Title: DUSP23, Dual specificity phosphatase 23 in Sus scrofa [A0A286ZQZ8]

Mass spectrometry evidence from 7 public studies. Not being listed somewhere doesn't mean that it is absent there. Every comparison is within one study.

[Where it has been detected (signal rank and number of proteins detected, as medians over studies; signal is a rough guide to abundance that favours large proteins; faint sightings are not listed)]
- skeletal muscle — rank 1600 of 3000 (1 study)
- heart left ventricle — rank 2300 of 3500 (1 study)
- pancreas — rank 3500 of 6500 (2 studies, 2900 to 4000)
- longissimus dorsi muscle — rank 3300 of 5100 (1 study)
- liver — rank 3600 of 5600 (1 study)
- lung — rank 4000 of 6100 (1 study)

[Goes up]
- 6 months vs 0 months old, large-body Lijiang pigs — longissimus dorsi muscle of large-body Lijiang pigs — 2.4× (n=3)

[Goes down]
- Duchenne muscular dystrophy model (DMD exon 52 deletion) vs wild type — skeletal muscle (tibialis cranialis) of 3.5-month-old pigs — 1.7× (n=3)